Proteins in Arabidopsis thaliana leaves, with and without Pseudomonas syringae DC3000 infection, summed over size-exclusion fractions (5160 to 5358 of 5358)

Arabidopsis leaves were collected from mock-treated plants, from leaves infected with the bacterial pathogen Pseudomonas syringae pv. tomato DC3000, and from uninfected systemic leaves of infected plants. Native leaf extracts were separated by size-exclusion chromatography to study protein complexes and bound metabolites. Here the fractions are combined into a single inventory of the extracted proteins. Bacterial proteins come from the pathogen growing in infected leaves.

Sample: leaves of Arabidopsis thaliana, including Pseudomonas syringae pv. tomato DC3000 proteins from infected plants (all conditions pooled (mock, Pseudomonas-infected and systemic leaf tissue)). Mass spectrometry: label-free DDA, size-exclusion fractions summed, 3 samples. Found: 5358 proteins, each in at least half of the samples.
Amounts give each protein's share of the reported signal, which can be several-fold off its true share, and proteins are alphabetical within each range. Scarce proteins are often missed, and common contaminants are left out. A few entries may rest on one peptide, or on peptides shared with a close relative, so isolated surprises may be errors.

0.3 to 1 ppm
gene	description	matched_species
4CLL4	OPC-6:CoA ligase	Arabidopsis thaliana
ACLA-2	ATP-citrate synthase alpha chain protein 2	Arabidopsis thaliana
At1g04900	Protein arginine methyltransferase NDUFAF7	Arabidopsis thaliana
At1g16445	tRNA (mnm(5)s(2)U34)-methyltransferase, chloroplastic	Arabidopsis thaliana
At2g04740	BTB/POZ domain-containing protein At2g04740	Arabidopsis thaliana
At3g05190	Branched-chain-amino-acid aminotransferase-like protein 1	Arabidopsis thaliana
At3g46280	Kinase-like protein	Arabidopsis thaliana
At4g12600	AT4g12600/T1P17_190	Arabidopsis thaliana
At4g18465	Probable pre-mRNA-splicing factor ATP-dependent RNA helicase DEAH9	Arabidopsis thaliana
At4g30820	Cyclin-dependent kinase-activating kinase assembly factor-related / CDK-activating kinase assembly factor-like protein	Arabidopsis thaliana
At5g14080	Pentatricopeptide repeat-containing protein At5g14080	Arabidopsis thaliana
At5g26800	At5g26800	Arabidopsis thaliana
At5g27710	T-box protein	Arabidopsis thaliana
CID3	Polyadenylate-binding protein-interacting protein 3	Arabidopsis thaliana
CYP19-4	Peptidyl-prolyl cis-trans isomerase CYP19-4	Arabidopsis thaliana
DL3800W	OBP33pep like protein	Arabidopsis thaliana
FLZ6	FCS-Like Zinc finger 6	Arabidopsis thaliana
GH9B13	Endoglucanase	Arabidopsis thaliana
gntV	Gluconokinase	Pseudomonas syringae
GRP3S	Glycine-rich protein 3 short isoform	Arabidopsis thaliana
LYK3	LysM domain receptor-like kinase 3	Arabidopsis thaliana
MED17	Mediator of RNA polymerase II transcription subunit 17	Arabidopsis thaliana
MYH9.9	Splicing factor, CC1-like protein	Arabidopsis thaliana
NHL39	Late embryogenesis abundant (LEA) hydroxyproline-rich glycoprotein family	Arabidopsis thaliana
NOA1	NO-associated protein 1, chloroplastic/mitochondrial	Arabidopsis thaliana
ORRM2	Organelle RRM domain-containing protein 2, mitochondrial	Arabidopsis thaliana
PORA	Protochlorophyllide reductase A, chloroplastic	Arabidopsis thaliana
PSPTO_1499	diguanylate cyclase	Pseudomonas syringae
PSPTO_1963	STAS domain protein	Pseudomonas syringae
PSPTO_3195	histidine kinase	Pseudomonas syringae
purK	N5-carboxyaminoimidazole ribonucleotide synthase	Pseudomonas syringae
RPL2-C	Large ribosomal subunit protein uL2my, C-terminal part	Arabidopsis thaliana
RPL30A	Large ribosomal subunit protein eL30z	Arabidopsis thaliana
RPP1B	Large ribosomal subunit protein P1z	Arabidopsis thaliana
UGE5	UDP-glucose 4-epimerase 5	Arabidopsis thaliana
VSR4	Vacuolar-sorting receptor 4	Arabidopsis thaliana
XPD	General transcription and DNA repair factor IIH helicase subunit XPD	Arabidopsis thaliana

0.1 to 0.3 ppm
symbol	protein	matched_species
AAC2	ADP,ATP carrier protein 2, mitochondrial	Arabidopsis thaliana
ALDH3F1	Aldehyde dehydrogenase family 3 member F1	Arabidopsis thaliana
AMC1	Metacaspase-1	Arabidopsis thaliana
ASHR1	Histone-lysine N-methyltransferase ASHR1	Arabidopsis thaliana
At1g02270	Uncharacterized calcium-binding protein At1g02270	Arabidopsis thaliana
At1g07170	PHD finger-like domain-containing protein 5B	Arabidopsis thaliana
At1g09160	Probable protein phosphatase 2C 5	Arabidopsis thaliana
At1g19525	Pentatricopeptide repeat-containing protein At1g19525	Arabidopsis thaliana
At1g28570	GDSL esterase/lipase At1g28570	Arabidopsis thaliana
At1g49170	At1g49170	Arabidopsis thaliana
At1g79570	Kinase superfamily with octicosapeptide/Phox/Bem1p domain-containing protein	Arabidopsis thaliana
At2g02160	Zinc finger CCCH domain-containing protein 17	Arabidopsis thaliana
At2g16940	Putative splicing factor	Arabidopsis thaliana
At2g26970	AT2G26970 protein	Arabidopsis thaliana
At2g30320	Putative tRNA pseudouridine synthase	Arabidopsis thaliana
At2g39710	Eukaryotic aspartyl protease family protein	Arabidopsis thaliana
At2g42230	TBCC domain-containing protein 1	Arabidopsis thaliana
At2g43620	Endochitinase At2g43620	Arabidopsis thaliana
At3g04500	RNA-binding (RRM/RBD/RNP motifs) family protein	Arabidopsis thaliana
At3g15090	AT3g15090/K15M2_24	Arabidopsis thaliana
At3g23620	Ribosome production factor 2 homolog	Arabidopsis thaliana
At3g51760	Uncharacterized protein	Arabidopsis thaliana
At3g63550	Putative RING-type E3 ubiquitin transferase C3H69	Arabidopsis thaliana
At4g22360	SWIB complex BAF60b domain-containing protein	Arabidopsis thaliana
At4g22380	At4g22380	Arabidopsis thaliana
At4g28070	AFG1-like ATPase family protein	Arabidopsis thaliana
At4g31360	Selenium binding protein	Arabidopsis thaliana
At5g08340	FAD synthase	Arabidopsis thaliana
At5g09450	Pentatricopeptide repeat-containing protein At5g09450, mitochondrial	Arabidopsis thaliana
At5g14500	glucose-6-phosphate 1-epimerase	Arabidopsis thaliana
At5g14710	Proteasome assembly chaperone-like protein	Arabidopsis thaliana
At5g15760	Small ribosomal subunit protein cS23y	Arabidopsis thaliana
At5g22120	At5g22100	Arabidopsis thaliana
At5g27990	At5g27990	Arabidopsis thaliana
At5g62290	Chloride conductance regulatory protein ICln	Arabidopsis thaliana
At5g66590	CAP (Cysteine-rich secretory proteins, Antigen 5, and Pathogenesis-related 1 protein) superfamily protein	Arabidopsis thaliana
ATG12A	Ubiquitin-like protein ATG12A	Arabidopsis thaliana
ATG4A	Cysteine protease	Arabidopsis thaliana
ATHEMN1	Radical S-adenosyl methionine domain-containing protein 1, mitochondrial	Arabidopsis thaliana
capB	Cold shock protein CapB	Pseudomonas syringae
CAR10	Protein C2-DOMAIN ABA-RELATED 10	Arabidopsis thaliana
CARK1	Receptor-like cytoplasmic kinase 1	Arabidopsis thaliana
CB5LP	Cytochrome B5-like protein	Arabidopsis thaliana
CCP1	At2g34560	Arabidopsis thaliana
CDKD-2	Cyclin-dependent kinase D-2	Arabidopsis thaliana
CML26	Probable calcium-binding protein CML26	Arabidopsis thaliana
COQ3	Ubiquinone biosynthesis O-methyltransferase, mitochondrial	Arabidopsis thaliana
CSU2	Protein COP1 SUPPRESSOR 2	Arabidopsis thaliana
cysD	Sulfate adenylyltransferase subunit 2	Pseudomonas syringae
dctP	TRAP dicarboxylate transporter, DctP subunit	Pseudomonas syringae
def1	Peptide deformylase 1	Pseudomonas syringae
DHAPRD	Glycerol-3-phosphate dehydrogenase [NAD(+)] 1, chloroplastic	Arabidopsis thaliana
DIR7	Dirigent protein 7	Arabidopsis thaliana
DL3860C	Adenylyl cyclase	Arabidopsis thaliana
DSE1	Protein DECREASED SIZE EXCLUSION LIMIT 1	Arabidopsis thaliana
ECH	Golgi apparatus membrane protein-like protein ECHIDNA	Arabidopsis thaliana
EMB2004	RNI-like superfamily protein	Arabidopsis thaliana
ERF1-3	Eukaryotic peptide chain release factor subunit 1-3	Arabidopsis thaliana
EXL5	Protein EXORDIUM-like 5	Arabidopsis thaliana
F9G14_20	At5g02710	Arabidopsis thaliana
ffh	Signal recognition particle protein	Pseudomonas syringae
FPA	RNA binding protein	Arabidopsis thaliana
fruK	Phosphofructokinase	Pseudomonas syringae
FTIP3	FT-interacting protein 3	Arabidopsis thaliana
GA2	Ent-kaur-16-ene synthase, chloroplastic	Arabidopsis thaliana
GAPCP2	Glyceraldehyde-3-phosphate dehydrogenase GAPCP2, chloroplastic	Arabidopsis thaliana
hemC	Porphobilinogen deaminase	Pseudomonas syringae
ispG	4-hydroxy-3-methylbut-2-en-1-yl diphosphate synthase (flavodoxin)	Pseudomonas syringae
KTN80.4	Katanin p80 WD40 repeat-containing subunit B1 homolog KTN80.4	Arabidopsis thaliana
LECRK17	L-type lectin-domain containing receptor kinase I.7	Arabidopsis thaliana
LHB1B2	Chlorophyll a-b binding protein, chloroplastic	Arabidopsis thaliana
LRK10L-1.4	LEAF RUST 10 DISEASE-RESISTANCE LOCUS RECEPTOR-LIKE PROTEIN KINASE-like 1.4	Arabidopsis thaliana
LRR1	Leucine-rich repeat protein 1	Arabidopsis thaliana
LTP6	Non-specific lipid-transfer protein 6	Arabidopsis thaliana
LWD1	WD repeat-containing protein LWD1	Arabidopsis thaliana
MBP2	Myrosinase-binding protein 2	Arabidopsis thaliana
MED20A	Mediator of RNA polymerase II transcription subunit 20	Arabidopsis thaliana
MNB8.13	Large ribosomal subunit protein bL9c	Arabidopsis thaliana
MORF3	Multiple organellar RNA editing factor 3, mitochondrial	Arabidopsis thaliana
MTERF10	Mitochondrial transcription termination factor family protein	Arabidopsis thaliana
MUF9.2	Exonuclease V-like protein	Arabidopsis thaliana
MUG134	Single-stranded nucleic acid binding R3H protein	Arabidopsis thaliana
murD	UDP-N-acetylmuramoylalanine--D-glutamate ligase	Pseudomonas syringae
MYJ24.15	Zinc finger, C3HC4 type (RING finger) family protein	Arabidopsis thaliana
NRPB6B	DNA-directed RNA polymerases II and V subunit 6B	Arabidopsis thaliana
NRPB8A	DNA-directed RNA polymerases II and V subunit 8A	Arabidopsis thaliana
panB	3-methyl-2-oxobutanoate hydroxymethyltransferase	Pseudomonas syringae
PBS2	Cysteine and histidine-rich domain-containing protein RAR1	Arabidopsis thaliana
PCO5	Plant cysteine oxidase 5	Arabidopsis thaliana
PER3	Peroxidase 3	Arabidopsis thaliana
PER70	Peroxidase 70	Arabidopsis thaliana
PETJ	Cytochrome c6, chloroplastic	Arabidopsis thaliana
PIP2-2	Aquaporin PIP2-2	Arabidopsis thaliana
PME20	Probable pectinesterase/pectinesterase inhibitor 20	Arabidopsis thaliana
POLD1	DNA polymerase delta catalytic subunit	Arabidopsis thaliana
PRIN2	Protein PLASTID REDOX INSENSITIVE 2, chloroplastic	Arabidopsis thaliana
PSAF	Photosystem I reaction center subunit III, chloroplastic	Arabidopsis thaliana
psbA	Photosystem II protein D1	Arabidopsis thaliana
psbD	Photosystem II D2 protein	Arabidopsis thaliana
PSBT	Photosystem II 5 kDa protein, chloroplastic	Arabidopsis thaliana
PSPTO_0066	Oxidative stress regulatory protein OxyR, putative	Pseudomonas syringae
PSPTO_0208	Acetylornithine deacetylase	Pseudomonas syringae
PSPTO_0322	Adenylate cyclase	Pseudomonas syringae
PSPTO_0819	Pyrroline-5-carboxylate reductase catalytic N-terminal domain-containing protein	Pseudomonas syringae
PSPTO_0989	Chromosome partitioning protein	Pseudomonas syringae
PSPTO_1445	Peptidase, M23/M37 family	Pseudomonas syringae
PSPTO_2260	DUF917 family protein	Pseudomonas syringae
PSPTO_2331	Deoxyguanosinetriphosphate triphosphohydrolase, putative	Pseudomonas syringae
PSPTO_2623	Phenazine biosynthesis protein, PhzF family	Pseudomonas syringae
PSPTO_3477	Uncharacterized protein	Pseudomonas syringae
PSPTO_3523	MOSC domain protein	Pseudomonas syringae
PSPTO_4980	Oxidoreductase, FAD-binding protein	Pseudomonas syringae
PSPTO_5051	dITP/XTP pyrophosphatase	Pseudomonas syringae
PSPTO_5313	Molybdenum-pterin binding domain protein	Pseudomonas syringae
PSPTO_5318	Outer membrane porin, OprD family	Pseudomonas syringae
PYD4	alanine--glyoxylate transaminase	Arabidopsis thaliana
PYL2	Abscisic acid receptor PYL2	Arabidopsis thaliana
pyrR	Bifunctional protein PyrR	Pseudomonas syringae
RBL15	Rhomboid-like protein 15	Arabidopsis thaliana
RCAR3	Regulatory components of ABA receptor 3	Arabidopsis thaliana
rfbD	dTDP-4-dehydrorhamnose reductase	Pseudomonas syringae
RFC2	Replication factor C subunit 2	Arabidopsis thaliana
ribBA-1	3,4-dihydroxy-2-butanone 4-phosphate synthase	Pseudomonas syringae
RLP51	Receptor-like protein 51	Arabidopsis thaliana
RLP54	Receptor-like protein 54	Arabidopsis thaliana
ROQH	At4g31530	Arabidopsis thaliana
rpoC1	DNA-directed RNA polymerase subunit beta'	Arabidopsis thaliana
RRP6L2	Protein RRP6-like 2	Arabidopsis thaliana
RUG3	Regulator of chromosome condensation (RCC1) family protein	Arabidopsis thaliana
S-RBP11	Small RNA-binding protein 11, chloroplastic	Arabidopsis thaliana
SCS9	Putative tRNA (cytidine(32)/guanosine(34)-2'-O)-methyltransferase	Arabidopsis thaliana
SKS1	Monocopper oxidase-like protein SKS1	Arabidopsis thaliana
TOPP4	Serine/threonine-protein phosphatase PP1 isozyme 4	Arabidopsis thaliana
ubiX	Flavin prenyltransferase UbiX	Pseudomonas syringae
UBP1B	Oligouridylate binding protein 1B	Arabidopsis thaliana
UBP8	Ubiquitin carboxyl-terminal hydrolase 8	Arabidopsis thaliana
UEV1A	Ubiquitin-conjugating enzyme E2 variant 1A	Arabidopsis thaliana
UGT73C3	UDP-glycosyltransferase 73C3	Arabidopsis thaliana
ureB	Urease subunit beta	Pseudomonas syringae
uvrA	UvrABC system protein A	Pseudomonas syringae
VAMP714	Vesicle-associated membrane protein 714	Arabidopsis thaliana
VHA-a3	V-type proton ATPase subunit a3	Arabidopsis thaliana
VTI12	Vesicle transport v-SNARE 12	Arabidopsis thaliana

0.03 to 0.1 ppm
gene_name	protein	organism
APK3	Adenylyl-sulfate kinase	Arabidopsis thaliana
At1g29270	Transcription factor bHLH35-like protein	Arabidopsis thaliana
At1g73090	At1g73090	Arabidopsis thaliana
At3g02060	ATP-dependent DNA helicase At3g02060, chloroplastic	Arabidopsis thaliana
At4g18970	GDSL esterase/lipase At4g18970	Arabidopsis thaliana
CA2	Carbonic anhydrase	Arabidopsis thaliana
CAS1	Terpene cyclase/mutase family member	Arabidopsis thaliana
COQ9	Ubiquinone biosynthesis protein	Arabidopsis thaliana
EMB2765	P-loop containing nucleoside triphosphate hydrolases superfamily protein	Arabidopsis thaliana
FLA4	Fasciclin-like arabinogalactan protein 4	Arabidopsis thaliana
LACS1	Long-chain-fatty-acid--CoA ligase	Arabidopsis thaliana
LSM8	Sm-like protein LSM8	Arabidopsis thaliana
ndhK	NAD(P)H-quinone oxidoreductase subunit K, chloroplastic	Arabidopsis thaliana
nnrD	Bifunctional NAD(P)H-hydrate repair enzyme	Pseudomonas syringae
ppiB	Peptidyl-prolyl cis-trans isomerase	Pseudomonas syringae
PSAL	Photosystem I reaction center subunit XI, chloroplastic	Arabidopsis thaliana
RPS15AE	Small ribosomal subunit protein uS8my	Arabidopsis thaliana
RUB1	Ubiquitin-NEDD8-like protein RUB1	Arabidopsis thaliana
TIP2-1	Aquaporin TIP2-1	Arabidopsis thaliana